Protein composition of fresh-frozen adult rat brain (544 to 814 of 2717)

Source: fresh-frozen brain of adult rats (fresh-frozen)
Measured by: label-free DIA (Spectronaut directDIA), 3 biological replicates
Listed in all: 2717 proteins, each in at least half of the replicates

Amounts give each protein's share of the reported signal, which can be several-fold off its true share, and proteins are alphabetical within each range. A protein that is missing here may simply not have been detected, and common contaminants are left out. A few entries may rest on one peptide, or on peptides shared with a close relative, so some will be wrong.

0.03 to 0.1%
Alanine--tRNA ligase, cytoplasmic (Aars1) [P50475]
ATP-binding cassette sub-family F member 1 (Abcf1) [Q6MG08]
Acetyl-CoA acetyltransferase, mitochondrial (Acat1) [P17764]
Acetyl-CoA acetyltransferase, cytosolic (Acat2) [Q5XI22]
Alpha-adducin (Add1) [Q63028]
AP complex subunit beta (Ap1b1) [A0A0G2K2V2]
Copper transport protein ATOX1 (Atox1) [Q9WUC4]
ATP synthase F(0) complex subunit k, mitochondrial (Atp5mk) [Q9JJW3]
V-type proton ATPase subunit H (Atp6v1h) [A0A8I6ACJ2]
Brain abundant, membrane attached signal protein 1 (Basp1) [A0A8I6A304]
D-beta-hydroxybutyrate dehydrogenase, mitochondrial (Bdh1) [P29147]
Basigin (Bsg) [P26453]
Calcium/calmodulin-dependent protein kinase type II subunit delta (Camk2d) [P15791]
Adenylyl cyclase-associated protein 1 (Cap1) [Q08163]
F-actin-capping protein subunit alpha-2 (Capza2) [Q3T1K5]
Carbonyl reductase [NADPH] 1 (Cbr1) [P47727]
Cytosolic non-specific dipeptidase (Cndp2) [Q6Q0N1]
Cytochrome c oxidase subunit 6A1, mitochondrial (Cox6a1) [P10818]
Cysteine and glycine-rich protein 1 (Csrp1) [P47875]
Probable ATP-dependent RNA helicase DDX5 (Ddx5) [Q6AYI1]
A-type potassium channel modulatory protein DPP6 (Dpp6) [P46101]
Elongation factor 1-gamma (Eef1g) [Q68FR6]
Mammalian ependymin-related protein 1 (Epdr1) [Q5XII0]
Electron transfer flavoprotein subunit beta (Etfb) [Q68FU3]
Oxaloacetate tautomerase Fahd2a, mitochondrial (Fahd2a) [B2RYW9]
protein-ribulosamine 3-kinase (Fn3k) [A0A8I6ALE2]
Guanine nucleotide-binding protein G(i) subunit alpha-2 (Gnai2) [P04897]
Glutathione S-transferase Mu 7 (Gstm7) [P08009]
H2ax [D3ZXP3]
Trifunctional enzyme subunit alpha, mitochondrial (Hadha) [Q64428]
Hydroxyacylglutathione hydrolase, mitochondrial (Hagh) [O35952]
High mobility group protein B1 (Hmgb1) [P63159]
Heterogeneous nuclear ribonucleoprotein C (Hnrnpc) [G3V9R8]
Peroxisomal multifunctional enzyme type 2 (Hsd17b4) [P97852]
Heat shock 70 kDa protein 12A (Hspa12a) [A0A8I6A691]
Voltage-gated potassium channel subunit beta-2 (Kcnab2) [P62483]
Importin subunit beta-1 (Kpnb1) [F2Z3Q8]
Lamin A/C (Lmna) [G3V8L3]
Lamin-B1 (Lmnb1) [G3V7U4]
Microtubule-associated protein (Map2) [A0A8I6GHK9]
Microtubule-associated protein (Map4) [A0A8L2QPR2]
Microtubule-associated protein 6 (Map6) [Q63560]
Myristoylated alanine-rich C-kinase substrate (Marcks) [P30009]
Mitochondrial pyruvate carrier 2 (Mpc2) [P38718]
ATP synthase F(0) complex subunit 8 (Mt-atp8) [P11608]
Alpha-soluble NSF attachment protein (Napa) [P54921]
NADH dehydrogenase [ubiquinone] 1 alpha subcomplex subunit 3 (Ndufa3-ps3) [M0RB63]
NADH dehydrogenase [ubiquinone] 1 alpha subcomplex subunit 5 (Ndufa5) [Q63362]
NADH dehydrogenase [ubiquinone] 1 alpha subcomplex subunit 9, mitochondrial (Ndufa9) [Q5BK63]
NADH dehydrogenase [ubiquinone] 1 beta subcomplex subunit 1 (Ndufb1) [P0DN35]
NADH dehydrogenase [ubiquinone] iron-sulfur protein 6, mitochondrial (Ndufs6) [M0RAX2]
Neuronal growth regulator 1 (Negr1) [Q9Z0J8]
Glioblastoma amplified sequence (Nipsnap2) [Q5RK08]
Aminopeptidase (Npepps) [F1M9V7]
Obg-like ATPase 1 (Ola1) [A0JPJ7]
Polyadenylate-binding protein 1 (Pabpc1) [Q9EPH8]
Poly(rC) binding protein 1 (Pcbp1) [A0A8I6AH91]
Protein-L-isoaspartate(D-aspartate) O-methyltransferase (Pcmt1) [P22062]
Profilin-1 (Pfn1) [P62963]
Phosphoglycerate mutase 2 (Pgam2) [P16290]
Phosphoglucomutase 2-like 1 (Pgm2l1) [D3Z955]
Phosphatidylinositol transfer protein alpha isoform (Pitpna) [P16446]
Purine nucleoside phosphorylase (Pnp) [P85973]
Serine/threonine-protein phosphatase 2A catalytic subunit beta isoform (Ppp2cb) [P62716]
Serine/threonine-protein phosphatase 2A 65 kDa regulatory subunit A beta isoform (Ppp2r1b) [Q4QQT4]
Proteasome subunit alpha type-4 (Psma4) [P21670]
Proteasome subunit alpha type (Psma7) [A0A0G2K0W9]
Receptor-type tyrosine-protein phosphatase zeta (Ptprz1) [Q62656]
Purb [A0A8I5ZZX6]
Ras-related protein Rab-1A (Rab1A) [Q6NYB7]
Ribonuclease inhibitor (Rnh1) [P29315]
Large ribosomal subunit protein uL5 (Rpl11) [P62914]
Large ribosomal subunit protein uL15 (Rpl27a) [P18445]
Large ribosomal subunit protein eL31 (Rpl31) [P62902]
Large ribosomal subunit protein eL33 (Rpl35a) [P04646]
Large ribosomal subunit protein uL30 (Rpl7) [P05426]
Large ribosomal subunit protein P2 (Rplp2) [P02401]
Small ribosomal subunit protein uS10 (Rps20) [P60868]
40S ribosomal protein S26 (Rps26l4) [A0A0G2JY64]
Reticulon-4 (Rtn4) [Q9JK11]
RUN and FYVE domain containing 3 (Rufy3) [A0A0G2K6A9]
Sorting and assembly machinery component 50 homolog (Samm50) [Q6AXV4]
Serine--tRNA ligase, cytoplasmic (Sars1) [Q6P799]
Septin-11 (Septin11) [B3GNI6]
Septin-2 (Septin2) [Q91Y81]
ADAM metallopeptidase domain 22 (Sri) [A0A8I5Y9M9]
Serine/arginine-rich splicing factor 1 (Srsf1) [A0A8I6GMR8]
Serine and arginine rich splicing factor 3 (Srsf3) [A0A8I6A2P1]
Synaptogyrin-1 (Syngr1) [Q62876]
Synaptojanin-1 (Synj1) [Q62910]
Transaldolase (Taldo1) [Q9EQS0]
TAR DNA-binding protein 43 (Tardbp) [A0A8I6GLU8]
Cytochrome b-c1 complex subunit 8 (Uqcrq) [Q7TQ16]
Vesicle-associated membrane protein 1 (Vamp1) [Q63666]

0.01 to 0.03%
Alpha-1-inhibitor 3 (A1i3) [P14046]
Alpha-1-macroglobulin (A1m) [Q63041]
Putative protein-lysine deacylase ABHD14B (Abhd14b) [Q6DGG1]
Aconitase 1 (Aco1) [A0A8I5ZLC2]
Long-chain-fatty-acid--CoA ligase ACSBG1 (Acsbg1) [Q924N5]
Medium-chain acyl-CoA ligase ACSF2, mitochondrial (Acsf2) [Q499N5]
Alpha-centractin (Actr1a) [P85515]
Gamma-adducin (Add3) [Q62847]
Adenosine kinase (Adk) [A0A0G2JSL8]
AHNAK nucleoprotein (Ahnak) [A0A0G2JU96]
Adenylate kinase 4, mitochondrial (Ak4) [Q9WUS0]
Aldo-keto reductase family 1 member B1 (Akr1b1) [P07943]
Delta-1-pyrroline-5-carboxylate synthase (Aldh18a1) [A0A8I6AAN3]
Alpha-aminoadipic semialdehyde dehydrogenase (Aldh7a1) [Q64057]
4-trimethylaminobutyraldehyde dehydrogenase (Aldh9a1) [A0A0G2JSI1]
Aly/REF export factor (Alyref) [M0RBB1]
Annexin A3 (Anxa3) [P14669]
Adenine phosphoribosyltransferase (Aprt) [P36972]
Aquaporin-4 (Aqp4) [P47863]
PRA1 family protein 3 (Arl6ip5) [Q9ES40]
ADP-ribosylation factor-like protein 8B (Arl8b) [Q66HA6]
Actin-related protein 2/3 complex subunit 2 (Arpc2) [P85970]
Actin-related protein 2/3 complex subunit 5-like protein (Arpc5l) [A1L108]
Bifunctional purine biosynthesis protein ATIC (Atic) [O35567]
Atlastin-1 (Atl1) [Q6PST4]
Atlastin GTPase 2 (Atl2) [F1LQ09]
BAR/IMD domain-containing adapter protein 2 (Baiap2) [Q6GMN2]
Branched-chain-amino-acid aminotransferase, cytosolic (Bcat1) [P54690]
Betaine-homocysteine S-methyltransferase (Bhmt) [A0A0G2JSK9]
Complement component 1 Q subcomponent-binding protein, mitochondrial (C1qbp) [O35796]
Calcium/calmodulin-dependent protein kinase type II subunit gamma (Camk2g) [P11730]
Calpain-2 catalytic subunit (Capn2) [Q07009]
Craniofacial development protein 1 (Cfdp1) [Q75UQ2]
Cofilin 2 (Cfl2) [M0RC65]
CDGSH iron sulfur domain 2 (Cisd2) [D4AAE9]
Chloride intracellular channel protein (Clic4) [G3V8C4]
Collagen alpha-1(I) chain (Col1a1) [P02454]
Ketimine reductase mu-crystallin (Crym) [Q9QYU4]
Cystatin-C (Cst3) [P14841]
Cystatin-B (Cstb) [P01041]
Carboxypeptidase (Ctsa) [A0A8I6ARV9]
Cytoplasmic FMR1-interacting protein (Cyfip2) [A0A0G2JT63]
CYFIP related Rac1 interactor B (Cyrib) [A0A0G2JXI6]
Cytohesin-2 (Cyth2/Cyth1/Cyth3) [P63035]
Aspartate--tRNA ligase, cytoplasmic (Dars1) [P15178]
Putative hydrolase DDAH2 (Ddah2) [Q6MG60]
Diablo IAP-binding mitochondrial protein (Diablol1) [D4A7Z5]
DIRAS family GTPase 1 (Diras1) [D4A304]
Inactive dipeptidyl peptidase 10 (Dpp10) [Q6Q629]
Enoyl-CoA hydratase, mitochondrial (Echs1) [P14604]
EF-hand domain-containing protein D2 (Efhd2) [Q4FZY0]
Elongin-B (Elob) [P62870]
Glycerophosphocholine cholinephosphodiesterase ENPP6 (Enpp6) [B0BND0]
Ermin (Ermn) [Q5RJL0]
Endoplasmic reticulum resident protein 29 (Erp29) [P52555]
S-formylglutathione hydrolase (Esd) [B0BNE5]
Oxaloacetate tautomerase FAHD1, mitochondrial (Fahd1) [Q6AYQ8]
F-box protein 2 (Fbxo2) [A0A8I6A9Y7]
peptidylprolyl isomerase (Fkbp2) [A0A8I6GH88]
Peptidyl-prolyl cis-trans isomerase FKBP4 (Fkbp4) [Q9QVC8]
Phospholemman (Fxyd1) [O08589]
ATPase Get3 (Get3) [G3V9T7]
Glutaredoxin-3 (Glrx3) [Q9JLZ1]
Guanine nucleotide-binding protein G(i) subunit alpha-1 (Gnai1) [P10824]
Guanine nucleotide-binding protein G(s) subunit alpha isoforms short (Gnas) [P63095]
Guanine nucleotide-binding protein subunit beta-5 (Gnb5) [P62882]
Glycoprotein m6b (Gpm6b) [A0A0G2JZB8]
Glutathione S-transferase Mu 2 (Gstm2) [P08010]
Glutathione S-transferase Mu 5 (Gstm5) [Q9Z1B2]
Very-long-chain (3R)-3-hydroxyacyl-CoA dehydratase (Hacd3) [D4ABI7]
Hemoglobin alpha, adult chain 3 (Hba-a3) [Q63910]
Histone deacetylase 1 (Hdac1) [Q4QQW4]
Hepatoma-derived growth factor-related protein 3 (Hdgfl3) [Q923W4]
Hepatic and glial cell adhesion molecule (Hepacam) [A0A8I6B3X3]
Histidine triad nucleotide binding protein 2 (Hint2) [D4AB01]
Heterogeneous nuclear ribonucleoprotein M (Hnrnpm) [Q62826]
Heat shock 70 kDa protein 4L (Hspa4l) [F7F2F3]
Isovaleryl-CoA dehydrogenase, mitochondrial (Ivd) [P12007]
Potassium voltage-gated channel subfamily A member 2 (Kcna2) [P63142]
Glutathione S-transferase LANCL1 (Lancl1) [Q9QX69]
Leucine-rich glioma-inactivated protein 1 (Lgi1) [Q8K4Y5]
Protein lin-7 homolog A (Lin7a) [Q9Z250]
Large ribosomal subunit protein eL21 (LOC134480579) [D3ZPN7]
Lon protease homolog, mitochondrial (Lonp1) [Q924S5]
Alpha-2-macroglobulin receptor-associated protein (Lrpap1) [Q99068]
Amine oxidase [flavin-containing] B (Maob) [P19643]
Dual specificity mitogen-activated protein kinase kinase 1 (Map2k1) [Q01986]
Dual specificity mitogen-activated protein kinase kinase 2 (Map2k2) [P36506]
Microtubule-associated protein RP/EB family member 2 (Mapre2) [Q3B8Q0]
Malic enzyme (Me1) [A0A0G2K1S6]
Mitochondrial pyruvate carrier 1 (Mpc1) [P63031]
Murinoglobulin-1 (Mug1) [Q03626]
Unconventional myosin-Id (Myo1d) [Q63357]
Unconventional myosin-Va (Myo5a) [A0A0G2K9X3]
Beta-soluble NSF attachment protein (Napb) [P85969]
NAD(P)H-hydrate epimerase (Naxe) [B0BNM1]
NADH dehydrogenase [ubiquinone] 1 alpha subcomplex subunit 12 (Ndufa12) [F1LXA0]
NADH dehydrogenase [ubiquinone] 1 alpha subcomplex subunit 2 (Ndufa2) [D3ZS58]
Acyl carrier protein (Ndufab1) [D3ZF13]
Ndufb8 [F7F9K9]
NADH dehydrogenase [ubiquinone] iron-sulfur protein 5 (Ndufs5) [B5DEL8]
NADH dehydrogenase [ubiquinone] iron-sulfur protein 8, mitochondrial (Ndufs8) [A0A8I6AL00]
NADH dehydrogenase [ubiquinone] flavoprotein 3, mitochondrial (Ndufv3) [Q6PCU8]
Ubiquitin-like protein NEDD8 (Nedd8) [Q71UE8]
Nucleoside diphosphate kinase A (Nme1) [Q05982]
NAD(P) transhydrogenase, mitochondrial (Nnt) [Q5BJZ3]
Neurogranin (Nrgn) [Q04940]
Nuclear transport factor 2 (Nutf2) [P61972]
Oscp1 [A0A8I5ZUB2]
Oxidation resistance protein 1 (Oxr1) [A0A0G2K7Y2]
Serine/threonine-protein kinase PAK 1 (Pak1) [P35465]
Dihydrolipoamide acetyltransferase component of pyruvate dehydrogenase complex (Pdhx) [A0A0G2JZH8]
Pyridoxal kinase (Pdxk) [O35331]
6-phosphogluconate dehydrogenase, decarboxylating (Pgd) [P85968]
6-phosphogluconolactonase (Pgls) [P85971]
PHD finger protein 24 (Phf24) [A0A8I6GMB9]
1-phosphatidylinositol 4,5-bisphosphate phosphodiesterase beta-1 (Plcb1) [P10687]
Plectin (Plec) [A0A0G2JY63]
Protein phosphatase methylesterase 1 (Ppme1) [Q4FZT2]
Serine/threonine-protein phosphatase PP1-alpha catalytic subunit (Ppp1ca) [P62138]
Calcineurin subunit B type 1 (Ppp3r1) [P63100]
Peroxiredoxin-like 2A (Prxl2a) [Q6AXX6]
Proteasome subunit alpha type-2 (Psma2) [P17220]
Proteasome subunit beta (Psmb5) [G3V7Q6]
Proteasome subunit beta type-6 (Psmb6) [P28073]
Proteasome subunit beta type-7 (Psmb7) [Q9JHW0]
26S proteasome regulatory subunit 6A (Psmc3) [Q63569]
Proteasome inhibitor PI31 subunit (Psmf1) [Q5XIU5]
Ras-related protein Rab-18 (Rab18) [Q5EB77]
Ras-related protein Rab-21 (Rab21) [Q6AXT5]
Rab2b [A0A8I5ZKQ1]
UV excision repair protein RAD23 homolog B (Rad23b) [Q4KMA2]
RAN binding protein 1 (Ranbp1) [D4A2G9]
RNA-binding motif protein, X chromosome (Rbmx) [Q4V898]
Rpl10l [A0A8I6G4V0]
Large ribosomal subunit protein eL14 (Rpl14) [Q63507]
Large ribosomal subunit protein eL15 (Rpl15) [P61314]
Large ribosomal subunit protein uL22 (Rpl17) [P24049]
Large ribosomal subunit protein eL22 (Rpl22) [A0A8I6GCY8]
Large ribosomal subunit protein eL24 (Rpl24) [P83732]
Large ribosomal subunit protein eL42 (Rpl36a) [P83883]
Large ribosomal subunit protein uL18 (Rpl5) [P09895]
Large ribosomal subunit protein uL6 (Rpl9) [P17077]
Small ribosomal subunit protein eS17 (Rps17) [P04644]
Small ribosomal subunit protein eS19 (Rps19) [P17074]
Small ribosomal subunit protein eS21 (Rps21) [P05765]
Small ribosomal subunit protein eS28 (Rps28) [P62859]
Small ribosomal subunit protein eS8 (Rps8) [P62243]
Reticulon (Rtn1) [A0A8I6GGJ4]
Saccharopine dehydrogenase-like oxidoreductase (Sccpdh) [Q6AY30]
Sterol carrier protein 2 (Scp2) [P11915]
SEC14-like lipid binding 2 (Sec14l2) [F7F3C3]
Alpha-1-antiproteinase (Serpina1) [P17475]
Sideroflexin-3 (Sfxn3) [Q9JHY2]
Endophilin-B2 (Sh3glb2) [Q5PPJ9]
Solute carrier family 2, facilitated glucose transporter member 3 (Slc2a3) [A0A0G2JT05]
Probable proton-coupled zinc antiporter SLC30A3 (Slc30a3) [Q6QIX3]
Sodium-coupled neutral amino acid transporter 3 (Slc38a3) [Q9JHZ9]
Sodium/calcium exchanger 2 (Slc8a2) [P48768]
Synaptosomal-associated protein 25 (Snap25) [P60881]
Sorting nexin-3 (Snx3) [Q5U211]
Spectrin beta chain (Sptb) [A0A140UHX6]
Synaptic vesicle glycoprotein 2B (Sv2b) [Q63564]
Tubulin-folding cofactor B (Tbcb) [Q1RP74]
Very-long-chain enoyl-CoA reductase (Tecr) [Q64232]
Transmembrane protein 11, mitochondrial (Tmem11) [B0BN86]
Transmembrane protein 65 (Tmem65) [A0A8I6AVM0]
Tenascin-R (Tnr) [F1LQ63]
Target of myb1 like 2 membrane trafficking protein (Tom1l2) [A0A8I5ZP70]
Tpm2 [A0A8I5ZZ90]
Transthyretin (Ttr) [P02767]
Tubulin alpha-8 chain (Tuba8) [Q6AY56]
Thioredoxin-like protein 1 (Txnl1) [Q920J4]
E2 ubiquitin-conjugating enzyme (Ube2l3) [D3Z8W5]
Complex III subunit 9 (Uqcr10) [B2RYX1]
Synaptic vesicle membrane protein VAT-1 homolog (Vat1) [Q3MIE4]
Tryptophan--tRNA ligase, cytoplasmic (Wars1) [F8WFH8]